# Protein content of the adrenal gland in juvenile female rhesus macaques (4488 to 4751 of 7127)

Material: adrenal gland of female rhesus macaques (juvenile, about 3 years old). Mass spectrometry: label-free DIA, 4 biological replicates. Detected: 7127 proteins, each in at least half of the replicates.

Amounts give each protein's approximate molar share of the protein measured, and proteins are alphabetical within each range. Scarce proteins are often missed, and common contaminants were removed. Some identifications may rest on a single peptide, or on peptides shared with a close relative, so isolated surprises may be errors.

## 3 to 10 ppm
- A0A1D5Q1G9
- A0A1D5Q3V4
- A0A1D5Q633
- A0A1D5Q742
- A0A1D5Q7L0
- A0A1D5Q7V1
- A0A1D5Q8U3
- A0A1D5QEY6
- A0A1D5QIF1
- A0A1D5QJS5
- A0A1D5QKR4
- A0A1D5QKS0
- A0A1D5QM43
- A0A1D5QMD8
- A0A1D5QMK7
- A0A1D5QTU2
- A0A1D5QU54
- A0A1D5QXG4
- A0A1D5QZU9
- A0A1D5R7T5
- A0A1D5RCY5
- A0A1D5RDG2
- A0A1D5RFM4
- ABCF2 (ATP binding cassette subfamily F member 2) [F7H1X2]
- ACOX3 (Acyl-coenzyme A oxidase) [G7MSH1]
- AKT1S1 (AKT1 substrate 1) [F6PK02]
- AKT2 (non-specific serine/threonine protein kinase) [F6QE96]
- ANKRD17 (Ankyrin repeat domain-containing protein 17) [H9F9K7]
- APBB1IP (Amyloid beta A4 precursor protein-binding family B member 1-interacting protein) [F6U6N7]
- ARFGEF2 (ADP ribosylation factor guanine nucleotide exchange factor 2) [F7AUW7]
- ARHGAP12 (Rho GTPase-activating protein 12) [F6SEY9]
- ARHGEF1 (Rho guanine nucleotide exchange factor 1) [A0A1D5Q866]
- ARHGEF10 (Rho guanine nucleotide exchange factor 10) [A0A1D5QDV6]
- ASCC1 (Activating signal cointegrator 1 complex subunit 1) [I0FS71]
- ASCC2 (Activating signal cointegrator 1 complex subunit 2) [F7G3C1]
- ASCC3 (Activating signal cointegrator 1 complex subunit 3) [F6X804]
- ATG16L1 (Autophagy-related protein 16-1) [F7E8Q7]
- ATG5 (Autophagy protein 5) [F7CGZ3]
- ATP6AP2 (Renin receptor) [A0A1D5QQG2]
- BLOC1S3 (Biogenesis of lysosome-related organelles complex 1 subunit 3) [F6U731]
- BMP2K (non-specific serine/threonine protein kinase) [F6U9P8]
- BORCS6 (Uncharacterized protein) [F6U3R2]
- BORCS7 (BLOC-1-related complex subunit 7) [G7N115]
- BRCC3 (Lys-63-specific deubiquitinase) [A0A1D5QCP2]
- BRI3 (Membrane protein BRI3) [A0A1D5QG70]
- C14H11orf98 (Integrator complex subunit 5) [A0A1D5Q1D9]
- C3 (Complement C3) [I2CT48]
- CACNB2 (Voltage-dependent L-type calcium channel subunit beta-2) [A0A1D5R992]
- CAMP (Cathelicidin antimicrobial peptide) [F7B5V0]
- CBFB (Core-binding factor subunit beta) [H9G176]
- CCDC43 (Coiled-coil domain-containing protein 43) [F6TL42]
- CCDC6 (Coiled-coil domain containing 6) [A0A1D5RKH8]
- CCN3 (CCN family member 3) [F6WCM6]
- CEP44 (Centrosomal protein of 44 kDa) [A0A1D5QIR9]
- CFAP20 (Cilia and flagella associated protein 20) [F7BVN4]
- CHRAC1 (Chromatin accessibility complex protein 1) [A0A1D5Q7I5]
- CIAO1 (Probable cytosolic iron-sulfur protein assembly protein CIAO1) [F6SGP0]
- CLCN7 (Chloride channel protein) [F7FFB3]
- CLIP2 (CAP-Gly domain containing linker protein 2) [I2CUS1]
- CNOT9 (CCR4-NOT transcription complex subunit 9) [G7N8X3]
- COG4 (Conserved oligomeric Golgi complex subunit 4) [H9ESY2]
- COG6 (Conserved oligomeric Golgi complex subunit 6) [A0A1D5R8J2]
- COX4I2 (Cytochrome c oxidase subunit 4) [F7E0N8]
- CYBB (NADPH oxidase 2) [F6X7S5]
- CYRIA (CYFIP related Rac1 interactor A) [F6UFH8]
- DCAF11 (DDB1- and CUL4-associated factor 11) [F7FN14]
- DCK (Deoxycytidine kinase) [F6WR63]
- DCTPP1 (dCTP pyrophosphatase 1) [A0A1D5QTQ8]
- DDHD2 (DDHD domain containing 2) [G7MZ47]
- DDX50 (ATP-dependent RNA helicase DDX50) [A0A1D5QBU0]
- DGKA (Diacylglycerol kinase) [G7N7A5]
- DHX29 (ATP-dependent RNA helicase DHX29) [H9FW30]
- DNAJC9 (DnaJ homolog subfamily C member 9) [F6WGL3]
- DOCK9 (Dedicator of cytokinesis 9) [A0A1D5QZI6]
- DPP9 (dipeptidyl-peptidase IV) [H9G1M0]
- EFEMP2 (EGF-containing fibulin-like extracellular matrix protein 2) [F6QSF0]
- EGK_03208 (Ethanolamine kinase) [G7N4F7]
- EGK_03873 (Vasopressin V1a receptor) [G7N7I7]
- EGK_05211 (Dual E2 ubiquitin-conjugating enzyme/E3 ubiquitin-protein ligase BIRC6) [G7N9T2]
- EGK_05805 (NAD-dependent deacetylase sirtuin-3, mitochondrial) [G7NBC0]
- EGK_07133 (lysophospholipase) [G7NET2]
- EGK_07544 (Reversion-inducing cysteine-rich protein with Kazal motifs) [G7NFB2]
- EGK_07614 (Ubiquitin-conjugating enzyme E2 R2) [F7FA12]
- EGK_09046 (Metalloproteinase inhibitor 2) [G7NH08]
- EGK_09052 (Cytosolic endo-beta-N-acetylglucosaminidase) [G7NH12]
- EGK_10595 (ADF-H domain-containing protein) [G7NNK6]
- EGK_11933 (Carboxylic ester hydrolase) [G7MJD2]
- EGK_13748 (Large ribosomal subunit protein bL32m) [G7MLF4]
- EGK_14420 (Receptor-interacting serine/threonine-protein kinase 1) [G7MQG8]
- EGK_15679 (Proton-coupled zinc antiporter SLC30A9, mitochondrial) [G7MST8]
- EGK_16071 (Nucleoside diphosphate-linked moiety X motif 6) [G7MRX8]
- EGK_16258 (Aspartylglucosaminidase) [G7MSC8]
- EGK_16454 (F-box only protein 4) [G7MV60]
- EGK_18436 (Protein sel-1 homolog 1) [G7MYY1]
- EGK_18505 (Serpin domain-containing protein) [G7MW29]
- EGK_18995 (Armadillo repeat-containing protein 1) [G7MZG3]
- EGK_19037 (RPE-spondin) [G7MZJ3]
- EGK_20188 (Dihydropyrimidinase-related protein 4) [G7N1F0]
- EGK_20229 (Arylsulfatase D) [G7NS11]
- EGK_21327 (Ig-like domain-containing protein) [G8F1K5]
- EP400 (E1A-binding protein p400) [F7F7Z2]
- EXOC5 (Exocyst complex component 5) [A0A1D5RH76]
- F6Q7J4
- F6S139
- F6USU2
- F6W9H1
- F7A2P7 (40-kDa huntingtin-associated protein)
- F7C5L8
- F7CDY6
- F7D7G8
- F7FPV8 (Kringle domain-containing protein)
- F7GWJ4
- F7HP86 (Zinc finger and BTB domain-containing protein 20)
- F7HU19 (Immunoglobulin kappa variable 4-1)
- FAM103A1 (RNA guanine-7 methyltransferase activating subunit) [F6SCC9]
- FBXO2 (F-box protein 2) [F7BAL8]
- FCGR3A (Low affinity immunoglobulin gamma Fc region receptor III-A) [A3RFZ7]
- FKBP15 (peptidylprolyl isomerase) [F7HLN9]
- FLJ44606 (Glutaredoxin-like protein) [H9EWU2]
- FRMD8 (FERM domain-containing protein 8) [A0A1D5QDW9]
- G7N8I5
- GADD45GIP1 (Large ribosomal subunit protein mL64) [G7NLC5]
- GATC (Glutamyl-tRNA(Gln) amidotransferase subunit C, mitochondrial) [G7N5Y7]
- GDPGP1 (GDP-D-glucose phosphorylase 1) [F7FPR4]
- GOLGA7 (Golgin subfamily A member 7) [F7FQR1]
- GPRASP2 (G-protein coupled receptor-associated sorting protein 2) [F6RAD9]
- GRK3 (G protein-coupled receptor kinase) [F7HT93]
- GTF2F2 (General transcription factor IIF subunit 2) [H9ERZ5]
- H9FXU6
- HAT1 (Histone acetyltransferase type B catalytic subunit) [F7F2T1]
- HEXIM1 (HEXIM P-TEFb complex subunit 1) [F7BGX2]
- HGFAC (Hepatocyte growth factor activator serine protease) [F7DH19]
- HIF1AN (Hypoxia-inducible factor 1-alpha inhibitor) [F7H440]
- HLCS (Biotin--protein ligase) [F6Q0T9]
- HSD11B1 (11-beta-hydroxysteroid dehydrogenase 1) [F6SQD2]
- IKBKB (Inhibitor of nuclear factor kappa B kinase subunit beta) [F6SHB2]
- INTS8 (Integrator complex subunit 8) [F7GDY8]
- ITIH5 (Inter-alpha-trypsin inhibitor heavy chain 5) [F7A9P0]
- KCTD10 (Potassium channel tetramerization domain containing 10) [A0A1D5Q9X2]
- KLHDC4 (Kelch domain containing 4) [F6Q2X3]
- KSR1 (Kinase suppressor of ras 1) [F7F1U6]
- LLPH (Protein LLP homolog) [F6TQE1]
- LOC717842 (Protein misato homolog 1) [F6R281]
- LRMDA (Leucine-rich melanocyte differentiation-associated protein) [F7F9M1]
- LRRFIP1 (Leucine-rich repeat flightless-interacting protein 1 isoform 5) [H9ZFA9]
- Mamu-DQA1 (MHC class II antigen) [A0A0F7W2E4]
- MAP2K6 (mitogen-activated protein kinase kinase) [A0A1D5RHD1]
- MAPK13 (Mitogen-activated protein kinase 13) [A0A1D5R3R1]
- MARK2 (Serine/threonine-protein kinase MARK2) [H9FR03]
- MAX (Protein max) [A0A1D5QZQ1]
- MBP (Myelin basic protein) [A0A1D5QD23]
- MEIS2 (Meis homeobox 2) [A0A1D5QPT6]
- METTL14 (N(6)-adenosine-methyltransferase non-catalytic subunit METTL14) [F7FBI4]
- METTL17 (Ribosome assembly protein METTL17, mitochondrial) [F7EP83]
- METTL9 (Methyltransferase 9, His-X-His N1(pi)-histidine) [H9FV79]
- MINDY1 (Ubiquitin carboxyl-terminal hydrolase) [A0A1D5RHP1]
- MIOS (GATOR2 complex protein MIOS) [A0A1D5QIT7]
- MMRN2 (Multimerin-2) [F7H4X6]
- MRPL36 (Ribosomal protein) [G7MU53]
- MRPS15 (Small ribosomal subunit protein uS15m) [F6TU46]
- MRPS18C (Small ribosomal subunit protein bS18m) [G8F181]
- MRPS21 (28S ribosomal protein S21, mitochondrial) [G7MDH3]
- NAA25 (N-alpha-acetyltransferase 25, NatB auxiliary subunit) [F6QVJ9]
- NDUFAF8 (NADH:ubiquinone oxidoreductase complex assembly factor 8) [G7NH88]
- NEO1 (Neogenin) [F7ADF9]
- NIPBL (Nipped-B protein) [F6XIX1]
- NKIRAS2 (NF-kappa-B inhibitor-interacting Ras-like protein 2) [F7BYD9]
- NOL9 (Polynucleotide 5'-hydroxyl-kinase NOL9) [I0FV60]
- NSUN4 (5-cytosine rRNA methyltransferase NSUN4) [H9FU85]
- NTAN1 (N-terminal asparagine amidase) [F7GVW9]
- NTMT1 (N-terminal Xaa-Pro-Lys N-methyltransferase 1) [F7HMB4]
- NUP37 (Nucleoporin Nup37) [F7FLP6]
- OGA (Protein O-GlcNAcase) [A0A1D5Q244]
- PACS1 (Phosphofurin acidic cluster sorting protein 1) [I0FT91]
- PCIF1 (mRNA (2'-O-methyladenosine-N(6)-)-methyltransferase) [H9FYB1]
- PDK1 (Protein-serine/threonine kinase) [F7GNV0]
- PDK4 (Protein-serine/threonine kinase) [F7FDH5]
- PES1 (Pescadillo homolog) [F6WSE9]
- PFKFB2 (6-phosphofructo-2-kinase/fructose-2,6-bisphosphatase 2) [F6XIF5]
- PHKB (Phosphorylase b kinase regulatory subunit) [F6RC36]
- PHYHIPL (Phytanoyl-CoA 2-hydroxylase interacting protein like) [H9EM71]
- PI4KA (Phosphatidylinositol 4-kinase alpha) [F6XII4]
- PIGO (GPI ethanolamine phosphate transferase 3, catalytic subunit) [F7H2K2]
- PIK3R1 (Phosphatidylinositol 3-kinase regulatory subunit alpha) [F7BZL6]
- PLA2G15 (Lysosomal phospholipase A and acyltransferase) [A0A1D5RAG6]
- PLA2G6 (85/88 kDa calcium-independent phospholipase A2) [F7HN20]
- PLAAT3 (Group XVI phospholipase A2) [F6W115]
- PLVAP (Plasmalemma vesicle associated protein) [F6PPF4]
- POLR2H (DNA-directed RNA polymerases I, II, and III subunit RPABC3) [G7MJ50]
- POLR2I (DNA-directed RNA polymerase subunit) [I0FFS3]
- PPFIA1 (PTPRF interacting protein alpha 1) [A0A1D5QRP1]
- PPP2R2D (Serine/threonine-protein phosphatase 2A 55 kDa regulatory subunit B) [F6X3A7]
- PPP6R1 (Protein phosphatase 6 regulatory subunit 1) [H9FRF5]
- PRKAB1 (5'-AMP-activated protein kinase subunit beta-1) [F7GTI4]
- PRKCA (Protein kinase C) [H9EMT3]
- PTK2 (Focal adhesion kinase 1) [A0A1D5Q106]
- PTPRF (Receptor-type tyrosine-protein phosphatase F) [A0A1D5REK9]
- R3HCC1 (R3H domain and coiled-coil containing 1) [A0A1D5RCD5]
- RABEP1 (Rab GTPase-binding effector protein 1) [A0A1D5R8Y3]
- RABGGTB (Geranylgeranyl transferase type II subunit beta) [A0A1D5QBT0]
- RAC2 (small monomeric GTPase) [H9ZBW4]
- RAD21 (RAD21 cohesin complex component) [F6UCA9]
- RASA4B (RAS p21 protein activator 4B) [A0A1D5Q1P5]
- RBCK1 (RANBP2-type and C3HC4-type zinc finger containing 1) [F7CKH7]
- RETREG2 (Reticulophagy regulator family member 2) [F6RA11]
- RFC3 (Replication factor C subunit 3) [F7E8F3]
- RIOX1 (Bifunctional lysine-specific demethylase and histidyl-hydroxylase) [F6YUZ8]
- RRP1B (Ribosomal RNA processing 1B) [F7H8G2]
- SEC11C (Signal peptidase complex catalytic subunit SEC11) [A0A1D5RIY6]
- SERAC1 (Protein SERAC1) [G7MQ19]
- SLC16A7 (Monocarboxylate transporter 2) [F7HT13]
- SLC1A4 (Amino acid transporter) [H9ERN0]
- SLC23A2 (Solute carrier family 23 member 2) [H9EQ33]
- SLC30A1 (Uncharacterized protein) [F6TFE8]
- SLC35E3 (Solute carrier family 35 member E3) [F7AS39]
- SNAP25 (Multifunctional fusion protein) [F7GMG8]
- SNUPN (Snurportin-1) [F6SEX2]
- SOS2 (SOS Ras/Rho guanine nucleotide exchange factor 2) [F6SW06]
- SRBD1 (S1 RNA-binding domain-containing protein 1) [F7E7F1]
- SRPX (Sushi repeat containing protein X-linked) [A0A1D5QB51]
- STAM2 (Signal transducing adaptor molecule 2) [F7B1Q8]
- STARD7 (StAR-related lipid transfer protein 7, mitochondrial) [F7DID6]
- STAT6 (Signal transducer and activator of transcription) [G7N7E9]
- STEAP3 (STEAP3 metalloreductase) [A0A1D5R0G5]
- STIM2 (Stromal interaction molecule 2) [A0A1D5QN24]
- SYTL2 (Synaptotagmin-like protein 2) [F7FK83]
- TASOR (Transcription activation suppressor) [F7H086]
- TBC1D8B (TBC1 domain family member 8B) [F7EJ20]
- THNSL1 (Threonine synthase-like 1) [F7H191]
- THUMPD1 (THUMP domain-containing protein 1) [F6Z305]
- TMEM184C (Transmembrane protein 184C) [A0A1D5RL68]
- TMEM192 (Transmembrane protein 192) [A0A1D5RIE6]
- TMEM9B (TMEM9 domain family member B) [H9EUG5]
- TNFAIP8L3 (TNF alpha induced protein 8 like 3) [F7D0A7]
- TRIP10 (Thyroid hormone receptor interactor 10) [F7E230]
- TRIP6 (Thyroid hormone receptor interactor 6) [F7HPJ8]
- TRPM7 (Signal peptide peptidase-like 2A) [A0A1D5QLT0]
- TSPAN14 (Tetraspanin) [A0A1D5Q314]
- TSPYL5 (Testis-specific Y-encoded-like protein 5) [H9G137]
- TTC19 (Tetratricopeptide repeat protein 19, mitochondrial) [F7EVI2]
- TXLNA (Alpha-taxilin) [G7MI83]
- TXNDC9 (Thioredoxin domain-containing protein 9) [F6YEB0]
- UBA5 (Ubiquitin-like modifier-activating enzyme 5) [F7DF48]
- UBA7 (Ubiquitin-like modifier-activating enzyme 7) [H9YUC3]
- UBE2F (Ubiquitin conjugating enzyme E2 F (putative)) [A0A1D5QMB4]
- UBE2G1 (Ubiquitin-conjugating enzyme E2 G1) [F7C495]
- UBE3C (Ubiquitin-protein ligase E3C) [F7HH21]
- UBL5 (Ubiquitin-like protein 5) [H9YVU4]
- UEVLD (UEV and lactate/malate dehyrogenase domains) [A0A1D5QFP8]
- USP19 (Ubiquitin carboxyl-terminal hydrolase 19) [F7GZU8]
- UTP6 (U3 small nucleolar RNA-associated protein 6 homolog) [F6U7V6]
- VAMP5 (Vesicle-associated membrane protein 5) [F6ZVR0]
- VIRMA (Vir like m6A methyltransferase associated) [F7HTB4]
- WDR11 (WD repeat-containing protein 11) [F6TAV6]
- WDR3 (WD repeat-containing protein 3) [F6WR72]
- WDR43 (WD repeat-containing protein 43) [F6XGL8]
- WDR70 (WD repeat-containing protein 70) [F7B6T8]
- WNK2 (non-specific serine/threonine protein kinase) [F6RC61]
- XRCC1 (X-ray repair cross complementing 1) [A0A1D5R1H0]
- YAP1 (Yes1 associated transcriptional regulator) [A0A1D5QLM0]
- YTHDF1 (YTH domain-containing family protein) [F7FNP8]
- ZC3H14 (Zinc finger CCCH domain-containing protein 14) [F6Q8X3]
- ZC3HAV1L (Zinc finger CCCH-type containing, antiviral 1 like) [F7HRZ4]
- ZZEF1 (Zinc finger ZZ-type and EF-hand domain containing 1) [A0A1D5QC42]